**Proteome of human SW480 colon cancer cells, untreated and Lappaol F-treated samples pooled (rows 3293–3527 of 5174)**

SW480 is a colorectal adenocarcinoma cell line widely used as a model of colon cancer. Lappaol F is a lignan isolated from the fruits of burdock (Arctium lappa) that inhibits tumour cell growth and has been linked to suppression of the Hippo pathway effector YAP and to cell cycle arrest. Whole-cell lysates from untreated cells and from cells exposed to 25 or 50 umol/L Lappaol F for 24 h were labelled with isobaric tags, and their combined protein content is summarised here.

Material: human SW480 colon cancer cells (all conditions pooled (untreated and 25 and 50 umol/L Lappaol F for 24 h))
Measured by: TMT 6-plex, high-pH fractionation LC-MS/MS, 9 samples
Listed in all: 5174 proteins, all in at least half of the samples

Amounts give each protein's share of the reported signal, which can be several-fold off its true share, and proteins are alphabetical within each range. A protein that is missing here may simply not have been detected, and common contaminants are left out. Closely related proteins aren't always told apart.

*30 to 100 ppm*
Iron-sulfur clusters transporter ABCB7, mitochondrial (ABCB7)
Acyl-coenzyme A thioesterase 13 (ACOT13)
Lysosomal acid phosphatase (ACP2)
Actin-related protein 5 (ACTR5)
Adipose-secreted signaling protein (ADISSP)
ADP-ribosylhydrolase ARH3 (ADPRS)
Anaphase-promoting complex subunit 5 (ANAPC5)
AP-1 complex subunit sigma-3 (AP1S3)
AT-rich interactive domain-containing protein 4B (ARID4B)
Copper transport protein ATOX1 (ATOX1)
ATP synthase F(0) complex subunit j, mitochondrial (ATP5MJ)
V-type proton ATPase subunit H (ATP6V1H)
Ataxin-3 (ATXN3)
UPF0696 protein C11orf68 (C11orf68)
Carbonic anhydrase 13 (CA13)
Splicing factor Cactin (CACTIN)
Coiled-coil domain-containing protein 12 (CCDC12)
Cdc42 effector protein 4 (CDC42EP4)
CDK5 regulatory subunit-associated protein 2 (CDK5RAP2)
Cyclin-dependent kinase inhibitor 1 (CDKN1A)
CDKN2AIP N-terminal-like protein (CDKN2AIPNL)
Chromodomain Y-like protein (CDYL)
Ceramide transfer protein (CERT1)
CGG triplet repeat-binding protein 1 (CGGBP1)
Chromodomain-helicase-DNA-binding protein 1 (CHD1)
Chromodomain-helicase-DNA-binding protein 2 (CHD2)
CBY1-interacting BAR domain-containing protein 1 (CIBAR1)
CDGSH iron-sulfur domain-containing protein 1 (CISD1)
Citron Rho-interacting kinase (CIT)
CLIP-associating protein 2 (CLASP2)
Chloride intracellular channel protein 5 (CLIC5/CLIC6)
Claspin (CLSPN)
Protein CMSS1 (CMSS1)
Atypical kinase COQ8A, mitochondrial (COQ8A)
Ubiquinone biosynthesis protein COQ9, mitochondrial (COQ9)
Copine-2 (CPNE2)
Cyclic AMP-responsive element-binding protein 1 (CREB1/ATF1)
CREB-binding protein (CREBBP)
Quinone oxidoreductase-like protein 1 (CRYZL1)
CTP synthase 2 (CTPS2)
Procathepsin L (CTSL)
Death-associated protein 1 (DAP)
DNA damage-binding protein 2 (DDB2)
Derlin-1 (DERL1)
D-glutamate cyclase, mitochondrial (DGLUCY)
7-dehydrocholesterol reductase (DHCR7)
Diablo IAP-binding mitochondrial protein (DIABLO)
Protein C-mannosyl-transferase DPY19L1 (DPY19L1)
Histone-lysine N-methyltransferase EHMT1 (EHMT1)
Bis(5'-adenosyl)-triphosphatase ENPP4 (ENPP4)
Exocyst complex component 6B (EXOC6B)
Nuclease EXOG, mitochondrial (EXOG)
Exosome complex component CSL4 (EXOSC1)
Exosome complex component RRP45 (EXOSC9)
Protein FAM162A (FAM162A)
Fatty acyl-CoA reductase 1 (FAR1)
Phenylalanine--tRNA ligase, mitochondrial (FARS2)
Fibulin-1 (FBLN1)
Fermitin family homolog 1 (FERMT1)
Peptidyl-prolyl cis-trans isomerase FKBP8 (FKBP8)
Formin-binding protein 1-like (FNBP1L)
FERM domain-containing protein 5 (FRMD5)
Fibronectin type III and SPRY domain-containing protein 1 (FSD1)
Tissue alpha-L-fucosidase (FUCA1)
Glutamyl-tRNA(Gln) amidotransferase subunit C, mitochondrial (GATC)
mRNA export factor GLE1 (GLE1)
Guanine nucleotide-binding protein G(i) subunit alpha-3 (GNAI3)
Glucosamine 6-phosphate N-acetyltransferase (GNPNAT1)
Golgin subfamily A member 1 (GOLGA1)
Golgi phosphoprotein 3-like (GOLPH3L)
Probable glutathione peroxidase 8 (GPX8)
GTP-binding protein 1 (GTPBP1)
Histone H1.2 (H1-2/H1-3/H1-1)
Hydroxyacylglutathione hydrolase, mitochondrial (HAGH)
Adenosine 5'-monophosphoramidase HINT2 (HINT2)
Heme oxygenase 1 (HMOX1)
Protein Hook homolog 3 (HOOK3)
Very-long-chain 3-oxoacyl-CoA reductase (HSD17B12)
Inactive hydroxysteroid dehydrogenase-like protein 1 (HSDL1)
Serine protease HTRA2, mitochondrial (HTRA2)
Immunoglobulin-binding protein 1 (IGBP1)
Inverted formin-2 (INF2)
Integrator complex subunit 6 (INTS6)
Iron-sulfur cluster assembly 1 homolog, mitochondrial (ISCA1)
Iron-sulfur cluster assembly 2 homolog, mitochondrial (ISCA2)
E3 ubiquitin-protein ligase Itchy homolog (ITCH)
Histone acetyltransferase KAT8 (KAT8)
Lysine-specific demethylase 2A (KDM2A)
Kinesin-like protein KIF22 (KIF22)
Kinetochore-associated protein 1 (KNTC1)
Kynurenine--oxoglutarate transaminase 3 (KYAT3)
LIM and senescent cell antigen-like-containing domain protein 1 (LIMS1)
Lethal(2) giant larvae protein homolog 1 (LLGL1)
Lon protease homolog 2, peroxisomal (LONP2)
Dual specificity mitogen-activated protein kinase kinase 1 (MAP2K1)
Dual specificity mitogen-activated protein kinase kinase 4 (MAP2K4)
Protein max (MAX)
Methyl-CpG-binding domain protein 3 (MBD3)
Calcium uniporter protein, mitochondrial (MCU)
Mediator of RNA polymerase II transcription subunit 24 (MED24)
Mediator of RNA polymerase II transcription subunit 29 (MED29)
Menin (MEN1)
MAX gene-associated protein (MGA)
Calcium uptake protein 1, mitochondrial (MICU1)
GATOR2 complex protein MIOS (MIOS)
Mannose-6-phosphate isomerase (MPI)
Large ribosomal subunit protein bL21m (MRPL21)
Large ribosomal subunit protein bL27m (MRPL27)
Large ribosomal subunit protein bL35m (MRPL35)
Large ribosomal subunit protein mL38 (MRPL38)
Large ribosomal subunit protein mL55 (MRPL55)
Small ribosomal subunit protein mS25 (MRPS25)
Metastasis-associated protein MTA3 (MTA3)
Mitochondrial carrier homolog 1 (MTCH1)
Mitochondrial fission regulator 1 (MTFR1)
Asparaginyl-tRNA synthetase (NARS2)
NBAS subunit of NRZ tethering complex (NBAS)
Condensin-2 complex subunit G2 (NCAPG2)
Kinetochore protein NDC80 homolog (NDC80)
NADH dehydrogenase [ubiquinone] 1 alpha subcomplex assembly factor 2 (NDUFAF2)
NADH dehydrogenase [ubiquinone] 1 subunit C2 (NDUFC2/NDUFC2-KCTD14)
Nuclear factor related to kappa-B-binding protein (NFRKB)
Na(+)/H(+) exchange regulatory cofactor NHE-RF2 (NHERF2)
Nucleolar protein 3 (NOL3)
NEDD8 ultimate buster 1 (NUB1)
ADP-ribose pyrophosphatase, mitochondrial (NUDT9)
Occludin (OCLN)
Origin recognition complex subunit 1 (ORC1)
Oxysterol-binding protein-related protein 10 (OSBPL10)
tRNA N6-adenosine threonylcarbamoyltransferase (OSGEP)
OTU domain-containing protein 7B (OTUD7B/OTUD7A)
Paladin (PALD1)
Programmed cell death protein 2-like (PDCD2L)
PDZ and LIM domain protein 2 (PDLIM2)
p53 and DNA damage-regulated protein 1 (PDRG1)
Peroxisomal targeting signal 1 receptor (PEX5)
PHD and RING finger domain-containing protein 1 (PHRF1)
Peptidyl-prolyl cis-trans isomerase NIMA-interacting 1 (PIN1)
PIN2/TERF1-interacting telomerase inhibitor 1 (PINX1)
Cytosolic phospholipase A2 (PLA2G4A)
Procollagen-lysine,2-oxoglutarate 5-dioxygenase 2 (PLOD2)
DNA polymerase alpha subunit B (POLA2)
DNA polymerase subunit gamma-1 (POLG)
DNA-directed RNA polymerase II subunit RPB3 (POLR2C)
Serum paraoxonase/arylesterase 2 (PON2)
Phosphopantothenoylcysteine decarboxylase (PPCDC)
Inositol hexakisphosphate and diphosphoinositol-pentakisphosphate kinase 2 (PPIP5K2)
Protein phosphatase 1 regulatory subunit 12C (PPP1R12C)
Protein regulator of cytokinesis 1 (PRC1)
Tyrosine-protein phosphatase non-receptor type 12 (PTPN12)
Geranylgeranyl transferase type-2 subunit beta (RABGGTB)
Rab-like protein 6 (RABL6)
Ran-binding protein 10 (RANBP10)
RNA-binding protein 45 (RBM45)
Retinol dehydrogenase 11 (RDH11)
Rho-related GTP-binding protein RhoB (RHOB)
Serine/threonine-protein kinase RIO1 (RIOK1)
Regulator of MON1-CCZ1 complex (RMC1)
Ribonuclease H2 subunit A (RNASEH2A)
E3 ubiquitin-protein ligase RNF31 (RNF31)
Ribosome production factor 2 homolog (RPF2)
Ribonuclease P protein subunit p38 (RPP38)
Retinoic acid receptor RXR-beta (RXRB)
Secretory carrier-associated membrane protein 2 (SCAMP2)
Scavenger receptor class B member 1 (SCARB1)
Stromal cell-derived factor 2 (SDF2)
Signal peptidase complex catalytic subunit SEC11A (SEC11A)
Translocation protein SEC63 homolog (SEC63)
Neuroserpin (SERPINI1)
Serine/threonine-protein kinase Sgk3 (SGK3)
NAD-dependent protein deacetylase sirtuin-7 (SIRT7)
SKA complex subunit 1 (SKA1)
Spindle and kinetochore-associated protein 3 (SKA3)
Histone RNA hairpin-binding protein (SLBP)
Mitochondrial thiamine pyrophosphate carrier (SLC25A19)
Long-chain fatty acid transport protein 6 (SLC27A6)
Proton-coupled zinc antiporter SLC30A9, mitochondrial (SLC30A9)
Mothers against decapentaplegic homolog 5 (SMAD5/SMAD1)
Serine/threonine-protein kinase SMG1 (SMG1)
E3 ubiquitin-protein ligase SMURF2 (SMURF2)
Sorting nexin-27 (SNX27)
Sorting nexin-7 (SNX7)
Sorbin and SH3 domain-containing protein 1 (SORBS1)
Vinexin (SORBS3)
Mitochondrial inner membrane m-AAA protease component paraplegin (SPG7)
Helicase SRCAP (SRCAP)
Signal transducer and activator of transcription 2 (STAT2)
Serine/threonine-protein kinase 4 (STK4)
Syntaxin-binding protein 1 (STXBP1)
Sulfotransferase 1A1 (SULT1A1/SULT1A2)
Synaptogyrin-2 (SYNGR2)
Transforming acidic coiled-coil-containing protein 2 (TACC2)
Protein TASOR 2 (TASOR2)
TBC1 domain family member 10A (TBC1D10A)
Tubulin-specific chaperone C (TBCC)
Transcription factor 7-like 2 (TCF7L2)
Alpha-globin transcription factor CP2 (TFCP2)
Probable tRNA(His) guanylyltransferase (THG1L)
Transducin-like enhancer protein 3 (TLE3)
Calcium load-activated calcium channel (TMCO1)
Transmembrane protein 209 (TMEM209)
Torsin-1A-interacting protein 2 (TOR1AIP2)
Trafficking protein particle complex subunit 2-like protein (TRAPPC2L)
TP53-regulated inhibitor of apoptosis 1 (TRIAP1)
Zinc finger protein RFP (TRIM27)
Activating signal cointegrator 1 (TRIP4)
Pseudouridylate synthase TRUB2, mitochondrial (TRUB2)
tRNA-splicing endonuclease subunit Sen34 (TSEN34)
Testis-specific Y-encoded-like protein 1 (TSPYL1)
Thiosulfate:glutathione sulfurtransferase (TSTD1)
Gamma-tubulin complex component 2 (TUBGCP2)
Gamma-tubulin complex component 3 (TUBGCP3)
Ubiquitin-fold modifier-conjugating enzyme 1 (UFC1)
2-hydroxyacylsphingosine 1-beta-galactosyltransferase (UGT8)
Ubiquitin carboxyl-terminal hydrolase 3 (USP3)
Ubiquitin carboxyl-terminal hydrolase 32 (USP32)
Ubiquitin carboxyl-terminal hydrolase 4 (USP4)
Ubiquitin carboxyl-terminal hydrolase 48 (USP48)
U3 small nucleolar RNA-associated protein 25 homolog (UTP25)
Vang-like protein 1 (VANGL1)
Vacuolar ATPase assembly protein VMA22 (VMA22)
Vacuolar protein sorting-associated protein 16 homolog (VPS16)
Vacuolar protein-sorting-associated protein 25 (VPS25)
Vacuolar protein sorting-associated protein 26C (VPS26C)
Vesicle transport through interaction with t-SNAREs homolog 1B (VTI1B)
Actin nucleation-promoting factor WASL (WASL)
WD repeat-containing protein 18 (WDR18)
Exportin-4 (XPO4)
YTH domain-containing family protein 1 (YTHDF1)
Zinc finger CCCH domain-containing protein 7B (ZC3H7B)
AN1-type zinc finger protein 5 (ZFAND5)
Zinc finger MYM-type protein 4 (ZMYM4)
Zinc finger protein 629 (ZNF629)
Zinc finger protein 644 (ZNF644)
Protein ZNRD2 (ZNRD2)